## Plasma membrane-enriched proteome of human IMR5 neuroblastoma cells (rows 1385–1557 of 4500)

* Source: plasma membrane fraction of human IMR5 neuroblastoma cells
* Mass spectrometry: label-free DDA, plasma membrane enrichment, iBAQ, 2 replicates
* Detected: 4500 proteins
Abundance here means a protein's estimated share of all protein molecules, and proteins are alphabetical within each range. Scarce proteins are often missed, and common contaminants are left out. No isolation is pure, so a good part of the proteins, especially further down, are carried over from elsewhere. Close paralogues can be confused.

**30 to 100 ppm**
* AARS1 (Alanine--tRNA ligase, cytoplasmic) [P49588]  annotated in: cytoplasm and nucleus
* ABCF1 (ATP-binding cassette sub-family F member 1) [Q8NE71]  annotated in: cytoplasm and nucleus
* ABI2 (Abl interactor 2) [Q9NYB9]  annotated in: cytoplasm and nucleus
* ACOX1 (Peroxisomal acyl-coenzyme A oxidase 1) [Q15067]  annotated in: peroxisome
* ACP1 (Low molecular weight phosphotyrosine protein phosphatase) [P24666]  annotated in: cytoplasm
* AGPAT1 (1-acyl-sn-glycerol-3-phosphate acyltransferase alpha) [Q99943]  annotated in: endoplasmic reticulum
* APEX1 (DNA repair nuclease/redox regulator APEX1) [P27695]  annotated in: nucleus and nucleolus
* ARHGEF2 (Rho guanine nucleotide exchange factor 2) [Q92974]  annotated in: cytoplasm and cytoskeleton
* ARL1 (ADP-ribosylation factor-like protein 1) [P40616]  annotated in: Golgi and membrane
* ARL15 (ADP-ribosylation factor-like protein 15) [Q9NXU5]
* ARMC1 (Armadillo repeat-containing protein 1) [Q9NVT9]  annotated in: cytoplasm and mitochondrion
* ARPC2 (Actin-related protein 2/3 complex subunit 2) [O15144]  annotated in: cytoplasm and cytoskeleton
* ARPC5 (Actin-related protein 2/3 complex subunit 5) [O15511]  annotated in: cytoplasm and cytoskeleton
* ATP13A1 (Endoplasmic reticulum transmembrane helix translocase) [Q9HD20]  annotated in: endoplasmic reticulum
* ATXN10 (Ataxin-10) [Q9UBB4]  annotated in: cytoplasm and perinuclear region
* B4GALT3 (Beta-1,4-galactosyltransferase 3) [O60512]  annotated in: Golgi
* BAK1 (Bcl-2 homologous antagonist/killer) [Q16611]  annotated in: mitochondrion
* BCAT1 (Branched-chain-amino-acid aminotransferase, cytosolic) [P54687]  annotated in: cytoplasm
* BLOC1S1 (Biogenesis of lysosome-related organelles complex 1 subunit 1) [P78537]  annotated in: mitochondrion and cytoplasm
* BORCS6 (BLOC-1-related complex subunit 6) [Q96GS4]  annotated in: lysosome
* C19orf25 (UPF0449 protein C19orf25) [Q9UFG5]
* C1GALT1C1 (C1GALT1-specific chaperone 1) [Q96EU7]  annotated in: membrane
* CAD (Multifunctional protein CAD) [P27708]  annotated in: cytoplasm and nucleus
* CADM4 (Cell adhesion molecule 4) [Q8NFZ8]  annotated in: membrane
* CD151 (CD151 antigen) [P48509]  annotated in: cell membrane
* CEP44 (Centrosomal protein of 44 kDa) [Q9C0F1]  annotated in: cytoplasm and cytoskeleton
* CHCHD6 (MICOS complex subunit MIC25) [Q9BRQ6]  annotated in: mitochondrion
* CHMP5 (Charged multivesicular body protein 5) [Q9NZZ3]  annotated in: cytoplasm and cytosol
* CIAO1 (Probable cytosolic iron-sulfur protein assembly protein CIAO1) [O76071]  annotated in: cytoplasm
* CLPB (Mitochondrial disaggregase) [Q9H078]  annotated in: mitochondrion
* CMTM6 (CKLF-like MARVEL transmembrane domain-containing protein 6) [Q9NX76]  annotated in: cell membrane and early endosome membrane
* COPA (Coatomer subunit alpha) [P53621]  annotated in: cytoplasm and Golgi
* COPS8 (COP9 signalosome complex subunit 8) [Q99627]  annotated in: cytoplasm and nucleus
* CORO1C (Coronin-1C) [Q9ULV4]  annotated in: cell membrane and cell projection
* CRYZ (Quinone oxidoreductase) [Q08257]  annotated in: cytoplasm
* CTTN (Src substrate cortactin) [Q14247]  annotated in: cytoplasm and cytoskeleton
* DARS1 (Aspartate--tRNA ligase, cytoplasmic) [P14868]  annotated in: cytoplasm and cytosol
* DBI (Acyl-CoA-binding protein) [P07108]  annotated in: endoplasmic reticulum and Golgi
* DDB1 (DNA damage-binding protein 1) [Q16531]  annotated in: cytoplasm and nucleus
* DKC1 (H/ACA ribonucleoprotein complex subunit DKC1) [O60832]  annotated in: nucleus and nucleolus
* ECH1 (Delta(3,5)-Delta(2,4)-dienoyl-CoA isomerase, mitochondrial) [Q13011]  annotated in: mitochondrion and peroxisome
* EIF3A (Eukaryotic translation initiation factor 3 subunit A) [Q14152]  annotated in: cytoplasm
* EIF3D (Eukaryotic translation initiation factor 3 subunit D) [O15371]  annotated in: cytoplasm
* EIF3E (Eukaryotic translation initiation factor 3 subunit E) [P60228]  annotated in: cytoplasm and nucleus
* EIF3H (Eukaryotic translation initiation factor 3 subunit H) [O15372]  annotated in: cytoplasm
* EIF4E (Eukaryotic translation initiation factor 4E) [P06730]  annotated in: cytoplasm and p-body
* EMB (Embigin) [Q6PCB8]  annotated in: cell membrane and synapse
* ESD (S-formylglutathione hydrolase) [P10768]  annotated in: cytoplasm and cytoplasmic vesicle
* F2R (Proteinase-activated receptor 1) [P25116]  annotated in: cell membrane
* FAIM2 (Protein lifeguard 2) [Q9BWQ8]  annotated in: cell membrane and membrane raft
* FARP2 (FERM, ARHGEF and pleckstrin domain-containing protein 2) [O94887]
* FKBP14 (Peptidyl-prolyl cis-trans isomerase FKBP14) [Q9NWM8]  annotated in: endoplasmic reticulum
* FXR1 (RNA-binding protein FXR1) [P51114]  annotated in: cytoplasm and cytoplasmic ribonucleoprotein granule
* GIPC1 (PDZ domain-containing protein GIPC1) [O14908]  annotated in: cytoplasm and membrane
* GLT8D1 (Glycosyltransferase 8 domain-containing protein 1) [Q68CQ7]  annotated in: membrane
* GNAZ (Guanine nucleotide-binding protein G(z) subunit alpha) [P19086]  annotated in: membrane
* GPAT4 (Glycerol-3-phosphate acyltransferase 4) [Q86UL3]  annotated in: endoplasmic reticulum
* GPR107 (Protein GPR107) [Q5VW38]  annotated in: cell membrane and Golgi
* GPRIN1 (G protein-regulated inducer of neurite outgrowth 1) [Q7Z2K8]  annotated in: cell membrane and cell projection
* GSTK1 (Glutathione S-transferase kappa 1) [Q9Y2Q3]  annotated in: peroxisome
* HSDL1 (Inactive hydroxysteroid dehydrogenase-like protein 1) [Q3SXM5]  annotated in: mitochondrion
* ICMT (Protein-S-isoprenylcysteine O-methyltransferase) [O60725]  annotated in: endoplasmic reticulum
* IGF2BP3 (Insulin-like growth factor 2 mRNA-binding protein 3) [O00425]  annotated in: nucleus and cytoplasm
* IMPDH2 (Inosine-5'-monophosphate dehydrogenase 2) [P12268]  annotated in: cytoplasm and nucleus
* INA (Alpha-internexin) [Q16352]
* KIAA0319L (Dyslexia-associated protein KIAA0319-like protein) [Q8IZA0]  annotated in: cytoplasmic granule membrane and Golgi
* KXD1 (KxDL motif-containing protein 1) [Q9BQD3]  annotated in: lysosome
* LARS1 (Leucine--tRNA ligase, cytoplasmic) [Q9P2J5]  annotated in: cytoplasm
* LDAH (Lipid droplet-associated hydrolase) [Q9H6V9]  annotated in: lipid droplet and endoplasmic reticulum
* LEMD2 (LEM domain-containing protein 2) [Q8NC56]  annotated in: nucleus and cytoplasm
* LEPROTL1 (Leptin receptor overlapping transcript-like 1) [O95214]  annotated in: membrane
* LRPAP1 (Alpha-2-macroglobulin receptor-associated protein) [P30533]  annotated in: rough endoplasmic reticulum lumen and endoplasmic reticulum
* LRRC57 (Leucine-rich repeat-containing protein 57) [Q8N9N7]  annotated in: membrane
* LSM2 (U6 snRNA-associated Sm-like protein LSm2) [Q9Y333]  annotated in: nucleus
* MAGT1 (Dolichyl-diphosphooligosaccharide--protein glycosyltransferase subunit MAGT1) [Q9H0U3]  annotated in: cell membrane and endoplasmic reticulum
* MAN2A1 (Alpha-mannosidase 2) [Q16706]  annotated in: Golgi
* MAT2A (S-adenosylmethionine synthase isoform type-2) [P31153]
* MFN2 (Mitofusin-2) [O95140]  annotated in: mitochondrion
* MFSD11 (UNC93-like protein MFSD11) [O43934]  annotated in: membrane
* MRC2 (C-type mannose receptor 2) [Q9UBG0]  annotated in: membrane
* MRPL37 (Large ribosomal subunit protein mL37) [Q9BZE1]  annotated in: mitochondrion
* MT-ND5 (NADH-ubiquinone oxidoreductase chain 5) [P03915]  annotated in: mitochondrion
* MTFR1L (Mitochondrial fission regulator 1-like) [Q9H019]  annotated in: mitochondrion
* NAPG (Gamma-soluble NSF attachment protein) [Q99747]  annotated in: membrane and Golgi
* NASP (Nuclear autoantigenic sperm protein) [P49321]  annotated in: cytoplasm and nucleus
* NCKAP1 (Nck-associated protein 1) [Q9Y2A7]  annotated in: cell membrane and cell projection
* NDFIP1 (NEDD4 family-interacting protein 1) [Q9BT67]  annotated in: endosome membrane and Golgi
* NDUFA7 (NADH dehydrogenase [ubiquinone] 1 alpha subcomplex subunit 7) [O95182]  annotated in: mitochondrion
* NDUFAF4 (NADH dehydrogenase [ubiquinone] 1 alpha subcomplex assembly factor 4) [Q9P032]  annotated in: mitochondrion and membrane
* NDUFB3 (NADH dehydrogenase [ubiquinone] 1 beta subcomplex subunit 3) [O43676]  annotated in: mitochondrion
* NEDD8 (Ubiquitin-like protein NEDD8) [Q15843]  annotated in: nucleus
* NPTN (Neuroplastin) [Q9Y639]  annotated in: cell membrane and postsynaptic density
* NUCKS1 (Nuclear ubiquitous casein and cyclin-dependent kinase substrate 1) [Q9H1E3]  annotated in: nucleus and chromosome
* NUP58 (Nucleoporin p58/p45) [Q9BVL2]  annotated in: nucleus and nuclear pore complex
* OSBPL8 (Oxysterol-binding protein-related protein 8) [Q9BZF1]  annotated in: endoplasmic reticulum and nucleus
* OSTM1 (Osteopetrosis-associated transmembrane protein 1) [Q86WC4]  annotated in: lysosome
* OTUB1 (Ubiquitin thioesterase OTUB1) [Q96FW1]  annotated in: cytoplasm
* PAFAH1B2 (Platelet-activating factor acetylhydrolase IB subunit alpha2) [P68402]  annotated in: cytoplasm
* PAFAH1B3 (Platelet-activating factor acetylhydrolase IB subunit alpha1) [Q15102]  annotated in: cytoplasm
* PCMT1 (Protein-L-isoaspartate(D-aspartate) O-methyltransferase) [P22061]  annotated in: cytoplasm and cytosol
* PCOLCE (Procollagen C-endopeptidase enhancer 1) [Q15113]  annotated in: secreted
* PDAP1 (28 kDa heat- and acid-stable phosphoprotein) [Q13442]
* PDCD10 (Programmed cell death protein 10) [Q9BUL8]  annotated in: cytoplasm and Golgi
* PEX14 (Peroxisomal membrane protein PEX14) [O75381]  annotated in: peroxisome
* PIN1 (Peptidyl-prolyl cis-trans isomerase NIMA-interacting 1) [Q13526]  annotated in: nucleus and cytoplasm
* PLGRKT (Plasminogen receptor (KT)) [Q9HBL7]  annotated in: cell membrane
* PLIN2 (Perilipin-2) [Q99541]  annotated in: membrane and lipid droplet
* PMVK (Phosphomevalonate kinase) [Q15126]  annotated in: cytoplasm and cytosol
* PNP (Purine nucleoside phosphorylase) [P00491]  annotated in: cytoplasm
* POMK (Protein O-mannose kinase) [Q9H5K3]  annotated in: endoplasmic reticulum
* PPAT (Amidophosphoribosyltransferase) [Q06203]
* PPP1CC (Serine/threonine-protein phosphatase PP1-gamma catalytic subunit) [P36873]  annotated in: cytoplasm and nucleus
* PPP2R2A (Serine/threonine-protein phosphatase 2A 55 kDa regulatory subunit B alpha isoform) [P63151]
* PRPS1 (Ribose-phosphate pyrophosphokinase 1) [P60891]
* PSMC1 (26S proteasome regulatory subunit 4) [P62191]  annotated in: cytoplasm and nucleus
* PSMC2 (26S proteasome regulatory subunit 7) [P35998]  annotated in: cytoplasm
* PSMC6 (26S proteasome regulatory subunit 10B) [P62333]  annotated in: cytoplasm and nucleus
* PSMD12 (26S proteasome non-ATPase regulatory subunit 12) [O00232]
* PTPRA (Receptor-type tyrosine-protein phosphatase alpha) [P18433]  annotated in: cell membrane and cell junction
* PVR (Poliovirus receptor) [P15151]  annotated in: cell membrane and secreted
* RAB33B (Ras-related protein Rab-33B) [Q9H082]  annotated in: Golgi and preautophagosomal structure membrane
* RAB6D (Ras-related protein Rab-6D) [Q53S08]
* RARS1 (Arginine--tRNA ligase, cytoplasmic) [P54136]  annotated in: cytoplasm and cytosol
* RDX (Radixin) [P35241]  annotated in: cell membrane and cytoplasm
* RHEB (GTP-binding protein Rheb) [Q15382]  annotated in: endomembrane system and lysosome
* RMND1 (Required for meiotic nuclear division protein 1 homolog) [Q9NWS8]  annotated in: mitochondrion
* RNF167 (E3 ubiquitin-protein ligase RNF167) [Q9H6Y7]  annotated in: lysosome and endosome membrane
* RNPS1 (RNA-binding protein with serine-rich domain 1) [Q15287]  annotated in: nucleus and cytoplasm
* RRAGA (Ras-related GTP-binding protein A) [Q7L523]  annotated in: cytoplasm and nucleus
* RSL1D1 (Ribosomal L1 domain-containing protein 1) [O76021]  annotated in: nucleus and nucleolus
* SAR1A (Small COPII coat GTPase SAR1A) [Q9NR31]  annotated in: endoplasmic reticulum and Golgi
* SEC23A (Protein transport protein Sec23A) [Q15436]  annotated in: cytoplasmic vesicle and copii-coated vesicle membrane
* SLC16A10 (Monocarboxylate transporter 10) [Q8TF71]  annotated in: cell membrane and basolateral cell membrane
* SLC18A3 (Vesicular acetylcholine transporter) [Q16572]  annotated in: cytoplasmic vesicle and secretory vesicle
* SLC1A1 (Excitatory amino acid transporter 3) [P43005]  annotated in: cell membrane and apical cell membrane
* SLC20A1 (Sodium-dependent phosphate transporter 1) [Q8WUM9]  annotated in: cell membrane
* SLC25A19 (Mitochondrial thiamine pyrophosphate carrier) [Q9HC21]  annotated in: mitochondrion
* SLC30A6 (Zinc transporter 6) [Q6NXT4]  annotated in: Golgi
* SLC37A3 (Sugar phosphate exchanger 3) [Q8NCC5]  annotated in: endoplasmic reticulum and lysosome
* SLC39A11 (Zinc transporter ZIP11) [Q8N1S5]  annotated in: cell membrane and nucleus
* SLC39A7 (Zinc transporter SLC39A7) [Q92504]  annotated in: endoplasmic reticulum and Golgi
* SLC39A9 (Zinc transporter ZIP9) [Q9NUM3]  annotated in: Golgi and cell membrane
* SLC4A8 (Electroneutral sodium bicarbonate exchanger 1) [Q2Y0W8]  annotated in: apical cell membrane and basolateral cell membrane
* SMIM20 (Small integral membrane protein 20) [Q8N5G0]  annotated in: mitochondrion and secreted
* SNRPF (Small nuclear ribonucleoprotein F) [P62306]  annotated in: cytoplasm and cytosol
* SNX27 (Sorting nexin-27) [Q96L92]  annotated in: early endosome membrane and cytoplasm
* SPATS2 (Spermatogenesis-associated serine-rich protein 2) [Q86XZ4]  annotated in: cytoplasm
* SPTBN2 (Spectrin beta chain, non-erythrocytic 2) [O15020]  annotated in: cytoplasm and cytoskeleton
* SRSF5 (Serine/arginine-rich splicing factor 5) [Q13243]  annotated in: nucleus
* STK26 (Serine/threonine-protein kinase 26) [Q9P289]  annotated in: cytoplasm and Golgi
* STRAP (Serine-threonine kinase receptor-associated protein) [Q9Y3F4]  annotated in: cytoplasm and nucleus
* SUGT1 (Protein SGT1 homolog) [Q9Y2Z0]  annotated in: cytoplasm and nucleus
* SYNJ2BP (Synaptojanin-2-binding protein) [P57105]  annotated in: mitochondrion
* SYTL4 (Synaptotagmin-like protein 4) [Q96C24]  annotated in: membrane and cell membrane
* TGOLN2 (Trans-Golgi network integral membrane protein 2) [O43493]  annotated in: cell membrane and Golgi
* TIMM22 (Mitochondrial import inner membrane translocase subunit Tim22) [Q9Y584]  annotated in: mitochondrion
* TIMM29 (Mitochondrial import inner membrane translocase subunit Tim29) [Q9BSF4]  annotated in: mitochondrion
* TMEM184C (Transmembrane protein 184C) [Q9NVA4]  annotated in: membrane
* TMEM35A (Novel acetylcholine receptor chaperone) [Q53FP2]  annotated in: peroxisome and cytoplasmic vesicle
* TMEM41A (Transmembrane protein 41A) [Q96HV5]  annotated in: membrane
* TMEM94 (Transmembrane protein 94) [Q12767]  annotated in: endoplasmic reticulum
* TNPO1 (Transportin-1) [Q92973]  annotated in: cytoplasm and nucleus
* TPP1 (Tripeptidyl-peptidase 1) [O14773]  annotated in: lysosome and melanosome
* TRIP13 (Pachytene checkpoint protein 2 homolog) [Q15645]
* TSG101 (Tumor susceptibility gene 101 protein) [Q99816]  annotated in: cytoplasm and early endosome membrane
* TSPAN9 (Tetraspanin-9) [O75954]  annotated in: membrane
* TVP23B (Golgi apparatus membrane protein TVP23 homolog B) [Q9NYZ1]  annotated in: membrane
* UBA52 (Ubiquitin-ribosomal protein eL40 fusion protein) [P62987]  annotated in: cytoplasm and nucleus
* UBIAD1 (UbiA prenyltransferase domain-containing protein 1) [Q9Y5Z9]  annotated in: endoplasmic reticulum and Golgi
* UCHL5 (Ubiquitin carboxyl-terminal hydrolase isozyme L5) [Q9Y5K5]  annotated in: cytoplasm and nucleus
* VBP1 (Prefoldin subunit 3) [P61758]  annotated in: cytoplasm and nucleus
* VEZT (Vezatin) [Q9HBM0]  annotated in: cell membrane and cell projection
* ZDHHC13 (Palmitoyltransferase ZDHHC13) [Q8IUH4]  annotated in: Golgi and cytoplasmic vesicle membrane